**PLIN5 – Perilipin 5 in Sus scrofa**

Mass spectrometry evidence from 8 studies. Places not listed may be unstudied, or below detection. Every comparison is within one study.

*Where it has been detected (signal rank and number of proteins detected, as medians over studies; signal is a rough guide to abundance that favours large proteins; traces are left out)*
- blood serum  no. 150 of 320 (1 study)
- lung  no. 1800 of 6100 (1 study)
- fermented sausage (Sus scrofa with Lactococcus lactis)  no. 1200 of 1900 (1 study)
- lung  no. 2100 of 4600 (1 study)
- breast  no. 1500 of 2200 (1 study)
- liver  no. 3000 of 5600 (1 study)
- heart left ventricle  no. 2500 of 3500 (1 study)
- pancreas  no. 3400 of 6000 (1 study)